## Thiol:disulfide interchange protein DsbD (dipZ2), Pseudomonas aeruginosa

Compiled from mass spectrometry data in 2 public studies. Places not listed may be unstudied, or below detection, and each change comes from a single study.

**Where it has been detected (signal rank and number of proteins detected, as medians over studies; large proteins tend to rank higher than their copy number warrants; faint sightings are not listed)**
* pellicle biofilm	no. 1200 of 1800 (1 study)
* cultured cells	no. 1900 of 3300 (2 studies, 1200 to 2500)

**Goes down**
* Pseudomonas aeruginosa UCBPP-PA14 cells in MOPS minimal medium | nutrient-replete growth vs 48 h nitrogen starvation | 3-fold (n=4)